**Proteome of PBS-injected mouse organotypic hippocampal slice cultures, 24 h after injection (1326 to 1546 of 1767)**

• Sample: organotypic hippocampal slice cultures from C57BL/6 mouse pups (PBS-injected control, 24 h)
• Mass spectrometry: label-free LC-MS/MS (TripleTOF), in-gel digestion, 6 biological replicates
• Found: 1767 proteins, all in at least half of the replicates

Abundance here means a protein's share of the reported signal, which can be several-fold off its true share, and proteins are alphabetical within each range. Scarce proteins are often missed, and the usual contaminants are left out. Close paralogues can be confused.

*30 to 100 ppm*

| symbol | accession | name |
| --- | --- | --- |
| 2010300C02Rik | E9Q3M9 | Protein 2010300C02Rik |
| Adap1 | E9PY16 | Protein Adap1 |
| Agap3 | Q8VHH5 | Arf-GAP with GTPase, ANK repeat and PH domain-containing protein 3 |
| Agpat3 | Q9D517 | 1-acyl-sn-glycerol-3-phosphate acyltransferase gamma |
| Akr7a2 | Q8CG76 | Aflatoxin B1 aldehyde reductase member 2 |
| Alyref/Alyref2 | O08583 | THO complex subunit 4 |
| Appl1 | Q8K3H0 | DCC-interacting protein 13-alpha |
| Arf5 | P84084 | ADP-ribosylation factor 5 |
| Arhgap35 | Q91YM2 | Rho GTPase-activating protein 35 |
| Arhgef12 | Q8R4H2 | Rho guanine nucleotide exchange factor 12 |
| Atp6v1g2 | Q9WTT4 | V-type proton ATPase subunit G 2 |
| Bzw1 | Q9CQC6 | eIF5-mimic protein 2 |
| Clip1 | Q922J3 | CAP-Gly domain-containing linker protein 1 |
| Cluh | Q5SW19 | Clustered mitochondria protein homolog |
| Cnot1 | Q6ZQ08 | CCR4-NOT transcription complex subunit 1 |
| Cops4 | O88544 | COP9 signalosome complex subunit 4 |
| Cpne1 | Q8C166 | Copine-1 |
| Cryz | P47199 | Quinone oxidoreductase |
| Ctbp1 | O88712 | C-terminal-binding protein 1 |
| Dbt | P53395 | Lipoamide acyltransferase component of branched-chain alpha-keto acid dehydrogenase complex, mitochondrial |
| Eif3h | Q91WK2 | Eukaryotic translation initiation factor 3 subunit H |
| Eif4a3 | Q91VC3 | Eukaryotic initiation factor 4A-III |
| Exoc4 | O35382 | Exocyst complex component 4 |
| Faf2 | Q3TDN2 | FAS-associated factor 2 |
| Glrx3 | Q9CQM9 | Glutaredoxin-3 |
| Gsk3b | Q9WV60 | Glycogen synthase kinase-3 beta |
| Hk2 | O08528 | Hexokinase-2 |
| Inpp4a | Q9EPW0 | Inositol polyphosphate-4-phosphatase type I A |
| Isoc2a | P85094 | Isochorismatase domain-containing protein 2A |
| Itgam | P05555 | Integrin alpha-M |
| Itpka | Q8R071 | Inositol-trisphosphate 3-kinase A |
| Kpna3 | O35344 | Importin subunit alpha-4 |
| Kpna6/Kpna1 | O35345 | Importin subunit alpha-7 |
| Lgi1 | Q9JIA1 | Leucine-rich glioma-inactivated protein 1 |
| Lrrc8a | Q80WG5 | Volume-regulated anion channel subunit LRRC8A |
| Mat2b | Q99LB6 | Methionine adenosyltransferase 2 subunit beta |
| Mtor | Q9JLN9 | Serine/threonine-protein kinase mTOR |
| Myo1e | E9Q634 | Unconventional myosin-Ie |
| Ndufb8 | Q9D6J5 | NADH dehydrogenase [ubiquinone] 1 beta subcomplex subunit 8, mitochondrial |
| Nipsnap2 | O55126 | Protein NipSnap homolog 2 |
| Npl | Q9DCJ9 | N-acetylneuraminate lyase |
| Ntrk2 | P15209 | BDNF/NT-3 growth factors receptor |
| Nudc | O35685 | Nuclear migration protein nudC |
| Pabpn1 | Q8CCS6 | Polyadenylate-binding protein 2 |
| Parp1 | P11103 | Poly [ADP-ribose] polymerase 1 |
| Pcmt1 | P23506 | Protein-L-isoaspartate(D-aspartate) O-methyltransferase |
| Pdxp | P60487 | Chronophin |
| Pip5k1c | O70161 | Phosphatidylinositol 4-phosphate 5-kinase type-1 gamma |
| Ppa2 | Q91VM9 | Inorganic pyrophosphatase 2, mitochondrial |
| Ptbp2 | Q91Z31 | Polypyrimidine tract-binding protein 2 |
| Ptpn23 | Q6PB44 | Tyrosine-protein phosphatase non-receptor type 23 |
| Rab31 | Q921E2 | Ras-related protein Rab-31 |
| Rdh11 | Q9QYF1 | Retinol dehydrogenase 11 |
| Relch | Q148V7 | RAB11-binding protein RELCH |
| Sec23ip | Q6NZC7 | SEC23-interacting protein |
| Septin6 | Q9R1T4 | Septin-6 |
| Sf3a1 | Q8K4Z5 | Splicing factor 3A subunit 1 |
| Shmt2 | Q9CZN7 | Serine hydroxymethyltransferase, mitochondrial |
| Slc12a9 | Q99MR3 | Solute carrier family 12 member 9 |
| Slc14a1 | Q8VHL0 | Urea transporter 1 |
| Slc25a20 | Q9Z2Z6 | Mitochondrial carnitine/acylcarnitine carrier protein |
| Stat1 | P42225 | Signal transducer and activator of transcription 1 |
| Stt3a | P46978 | Dolichyl-diphosphooligosaccharide--protein glycosyltransferase subunit STT3A |
| Stx1a | O35526 | Syntaxin-1A |
| Sv2b | Q8BG39 | Synaptic vesicle glycoprotein 2B |
| Them4 | Q3UUI3 | Acyl-coenzyme A thioesterase THEM4 |
| Tm9sf2 | P58021 | Transmembrane 9 superfamily member 2 |
| Tmco1 | Q921L3 | Calcium load-activated calcium channel |
| Tom1l2 | Q5SRX1 | TOM1-like protein 2 |
| Tomm34 | Q9CYG7 | Mitochondrial import receptor subunit TOM34 |
| Trap1 | Q9CQN1 | Heat shock protein 75 kDa, mitochondrial |
| Txndc12 | Q9CQU0 | Thioredoxin domain-containing protein 12 |
| U2af1/U2af1l4 | Q9D883 | Splicing factor U2AF 35 kDa subunit |
| Ube4a | E9Q735 | Ubiquitin conjugation factor E4 A |
| Vapb | Q9QY76 | Vesicle-associated membrane protein-associated protein B |
| Vps51 | Q3UVL4 | Vacuolar protein sorting-associated protein 51 homolog |
| Ykt6 | Q9CQW1 | Synaptobrevin homolog YKT6 |

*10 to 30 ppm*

| gene | accession | name |
| --- | --- | --- |
| Abce1 | P61222 | ATP-binding cassette sub-family E member 1 |
| Acot2 | Q9QYR9 | Acyl-coenzyme A thioesterase 2, mitochondrial |
| Acox3 | Q9EPL9 | Peroxisomal acyl-coenzyme A oxidase 3 |
| Acsl1 | P41216 | Long-chain-fatty-acid--CoA ligase 1 |
| Acss1 | Q99NB1 | Acetyl-coenzyme A synthetase 2-like, mitochondrial |
| Actn2 | Q9JI91 | Alpha-actinin-2 |
| Adgrl1 | Q80TR1 | Adhesion G protein-coupled receptor L1 |
| Adgrl3 | Q80TS3 | Adhesion G protein-coupled receptor L3 |
| Ahnak2 | F7CVJ5 | Isoform of E9PYB0, Protein Ahnak2 |
| Aimp1 | P31230 | Aminoacyl tRNA synthase complex-interacting multifunctional protein 1 |
| Ak4 | Q9WUR9 | Adenylate kinase 4, mitochondrial |
| Akr1e2 | Q9DCT1 | 1,5-anhydro-D-fructose reductase |
| Arf6 | P62331 | ADP-ribosylation factor 6 |
| Arfgef3 | Q3UGY8 | Brefeldin A-inhibited guanine nucleotide-exchange protein 3 |
| Arhgap5 | P97393 | Rho GTPase-activating protein 5 |
| Astn1 | Q61137 | Astrotactin-1 |
| Atrn | Q9WU60 | Attractin |
| Bank1 | Q80VH0 | B-cell scaffold protein with ankyrin repeats |
| Bax | Q07813 | Apoptosis regulator BAX |
| Birc6 | O88738 | Dual E2 ubiquitin-conjugating enzyme/E3 ubiquitin-protein ligase BIRC6 |
| Ccdc88a | Q5SNZ0 | Girdin |
| Cd68 | P31996 | Macrosialin |
| Cenpv | Q9CXS4 | Centromere protein V |
| Cntnap2 | Q9CPW0 | Contactin-associated protein-like 2 |
| Cops5 | O35864 | COP9 signalosome complex subunit 5 |
| Cops7a | Q9CZ04 | COP9 signalosome complex subunit 7a |
| Coro2b | Q8BH44 | Coronin-2B |
| Ctnnd1 | E9Q986 | Isoform of P30999, Catenin delta-1 |
| Ctsf | Q9R013 | Cathepsin F |
| Cyp2d22 | Q9JKY7 | Cytochrome P450 CYP2D22 |
| Ddx21 | Q9JIK5 | Nucleolar RNA helicase 2 |
| Dgkz | Q80UP3 | Diacylglycerol kinase zeta |
| Dip2b | Q3UH60 | Disco-interacting protein 2 homolog B |
| Dlg2 | Q91XM9 | Disks large homolog 2 |
| Dnajc13 | G3X922 | Isoform of D4AFX7, MCG115602 |
| Dock1 | Q8BUR4 | Dedicator of cytokinesis protein 1 |
| Dock7 | Q8R1A4 | Dedicator of cytokinesis protein 7 |
| Eif4e | P63073 | Eukaryotic translation initiation factor 4E |
| Erap1 | Q9EQH2 | Endoplasmic reticulum aminopeptidase 1 |
| Erc2 | Q6PH08 | ERC protein 2 |
| Fbxo41 | Q6NS60 | F-box only protein 41 |
| Fkbp15 | Q6P9Q6 | FK506-binding protein 15 |
| G3bp2 | P97379 | Ras GTPase-activating protein-binding protein 2 |
| Gart | Q64737 | Trifunctional purine biosynthetic protein adenosine-3 |
| Gbp2 | Q9Z0E6 | Guanylate-binding protein 2 |
| Gclm | O09172 | Glutamate--cysteine ligase regulatory subunit |
| Gdpd1 | Q9CRY7 | Lysophospholipase D GDPD1 |
| Ggt7 | Q99JP7 | Glutathione hydrolase 7 |
| Gk | Q64516 | Glycerol kinase |
| Gm2a | Q60648 | Ganglioside GM2 activator |
| Gmps | Q3THK7 | GMP synthase [glutamine-hydrolyzing] |
| Golt1b | Q9CR60 | Vesicle transport protein GOT1B |
| Hdac2 | P70288 | Histone deacetylase 2 |
| Hexb | P20060 | Beta-hexosaminidase subunit beta |
| Hmox2 | O70252 | Heme oxygenase 2 |
| Hnrnpdl | Q9Z130 | Heterogeneous nuclear ribonucleoprotein D-like |
| Hnrnpul1 | Q8VDM6 | Heterogeneous nuclear ribonucleoprotein U-like protein 1 |
| Inpp1 | P49442 | Inositol polyphosphate 1-phosphatase |
| Irgm1 | Q60766 | Immunity-related GTPase family M protein 1 |
| Itga6 | Q61739 | Integrin alpha-6 |
| Itih3 | Q61704 | Inter-alpha-trypsin inhibitor heavy chain H3 |
| Ksr1 | Q61097 | Kinase suppressor of Ras 1 |
| Lrpap1 | P55302 | Alpha-2-macroglobulin receptor-associated protein |
| Lrrc57 | Q9D1G5 | Leucine-rich repeat-containing protein 57 |
| Lrrc7 | Q80TE7 | Leucine-rich repeat-containing protein 7 |
| Madd | Q80U28 | MAP kinase-activating death domain protein |
| Map2k4 | P47809 | Dual specificity mitogen-activated protein kinase kinase 4 |
| Mapre2 | Q8R001 | Microtubule-associated protein RP/EB family member 2 |
| Mlc1 | Q8VHK5 | Membrane protein MLC1 |
| Mon2 | Q80TL7 | Protein MON2 homolog |
| Mtnd1 | P03888 | NADH-ubiquinone oxidoreductase chain 1 |
| Mtx2 | O88441 | Metaxin-2 |
| Naa15 | Q80UM3 | N-alpha-acetyltransferase 15, NatA auxiliary subunit |
| Nae1 | Q8VBW6 | NEDD8-activating enzyme E1 regulatory subunit |
| Nedd8 | P29595 | Ubiquitin-like protein NEDD8 |
| Nisch | Q80TM9 | Nischarin |
| Nlgn2 | Q69ZK9 | Neuroligin-2 |
| Nmt2 | O70311 | Glycylpeptide N-tetradecanoyltransferase 2 |
| Nsfl1c | Q9CZ44 | NSFL1 cofactor p47 |
| Nudt9 | Q8BVU5 | ADP-ribose pyrophosphatase, mitochondrial |
| Nup155 | Q99P88 | Nuclear pore complex protein Nup155 |
| Osbp | Q3B7Z2 | Oxysterol-binding protein 1 |
| Pcdhgc3 | Q91XX1 | Protein Pcdhgc3 |
| Pclo | Q9QYX7 | Protein piccolo |
| Pdhx | Q8BKZ9 | Pyruvate dehydrogenase protein X component, mitochondrial |
| Phyhd1 | Q9DB26 | Phytanoyl-CoA dioxygenase domain-containing protein 1 |
| Pitpnm1 | O35954 | Membrane-associated phosphatidylinositol transfer protein 1 |
| Pitrm1 | Q8K411 | Presequence protease, mitochondrial |
| Plcg1 | Q62077 | 1-phosphatidylinositol 4,5-bisphosphate phosphodiesterase gamma-1 |
| Ppme1 | Q8BVQ5 | Protein phosphatase methylesterase 1 |
| Ppp1r21 | Q3TDD9 | Protein phosphatase 1 regulatory subunit 21 |
| Ppp1r9a | H3BKQ7 | Isoform of H3BJD6, Protein Ppp1r9a |
| Ppp5c | Q60676 | Serine/threonine-protein phosphatase 5 |
| Ppp6c | Q9CQR6 | Serine/threonine-protein phosphatase 6 catalytic subunit |
| Prpf19 | Q99KP6 | Pre-mRNA-processing factor 19 |
| Prpsap2 | Q8R574 | Phosphoribosyl pyrophosphate synthase-associated protein 2 |
| Prrt2 | E9PUL5 | Proline-rich transmembrane protein 2 |
| Prune1 | Q8BIW1 | Exopolyphosphatase PRUNE1 |
| Rab21 | P35282 | Ras-related protein Rab-21 |
| Rab3gap2 | Q8BMG7 | Rab3 GTPase-activating protein non-catalytic subunit |
| Rabgap1 | A2AWA9 | Rab GTPase-activating protein 1 |
| Rgs7 | O54829 | Regulator of G-protein signaling 7 |
| Rph3a | P47708 | Rabphilin-3A |
| Rpl22l1 | Q9D7S7 | Ribosomal protein eL22-like 1 |
| Rpl35 | Q6ZWV7 | Large ribosomal subunit protein uL29 |
| Rras2 | P62071 | Ras-related protein R-Ras2 |
| Sart3 | Q9JLI8 | Spliceosome associated factor 3, U4/U6 recycling protein |
| Sec24b | Q80ZX0 | Protein Sec24b |
| Slc5a3 | Q9JKZ2 | Sodium/myo-inositol cotransporter |
| Slc6a17 | Q8BJI1 | Sodium-dependent neutral amino acid transporter SLC6A17 |
| Slc7a14 | Q8BXR1 | Solute carrier family 7 member 14 |
| Slc7a5 | Q9Z127 | Large neutral amino acids transporter small subunit 1 |
| Smarca4 | Q3TKT4 | SWI/SNF-related matrix-associated actin-dependent regulator of chromatin subfamily A member 4 |
| Smarca5 | Q91ZW3 | SWI/SNF-related matrix-associated actin-dependent regulator of chromatin subfamily A member 5 |
| Smarcc2 | Q6PDG5 | SWI/SNF complex subunit SMARCC2 |
| Snrpa | Q62189 | U1 small nuclear ribonucleoprotein A |
| Snx30 | Q8CE50 | Sorting nexin-30 |
| Snx4 | Q91YJ2 | Sorting nexin-4 |
| Spag9 | Q58A65 | C-Jun-amino-terminal kinase-interacting protein 4 |
| Sparcl1 | P70663 | SPARC-like protein 1 |
| Sptb | P15508 | Spectrin beta chain, erythrocytic |
| Sptbn4 | Q91ZE6 | Isoform of E9PX29, Beta-spectrin 4 |
| Srsf1 | Q6PDM2 | Serine/arginine-rich splicing factor 1 |
| Strn4 | P58404 | Striatin-4 |
| Suclg2 | Q9Z2I8 | Succinate--CoA ligase [GDP-forming] subunit beta, mitochondrial |
| Tecpr1 | Q80VP0 | Tectonin beta-propeller repeat-containing protein 1 |
| Tfg | Q9Z1A1 | Protein Tfg |
| Tomm22 | Q9CPQ3 | Mitochondrial import receptor subunit TOM22 homolog |
| Ttc23l | A6H6E9 | Tetratricopeptide repeat protein 23-like |
| Txndc17 | Q9CQM5 | Thioredoxin domain-containing protein 17 |
| Txndc5 | Q91W90 | Thioredoxin domain-containing protein 5 |
| Ube2m | P61082 | NEDD8-conjugating enzyme Ubc12 |
| Ugt8 | Q64676 | 2-hydroxyacylsphingosine 1-beta-galactosyltransferase |
| Usp24 | B1AY13 | Ubiquitin carboxyl-terminal hydrolase 24 |
| Utrn | E9Q6R7 | Protein Utrn |
| Vac14 | Q80WQ2 | Protein VAC14 homolog |
| Vps16 | Q920Q4 | Vacuolar protein sorting-associated protein 16 homolog |
| Vps29 | Q9QZ88 | Vacuolar protein sorting-associated protein 29 |
| Vps45 | P97390 | Vacuolar protein sorting-associated protein 45 |
| Vps53 | Q8CCB4 | Vacuolar protein sorting-associated protein 53 homolog |
| Wdr37 | Q8CBE3 | WD repeat-containing protein 37 |
| Wfs1 | P56695 | Wolframin |
| Xpo5 | Q924C1 | Exportin-5 |
| Ybx1 | P62960 | Y-box-binding protein 1 |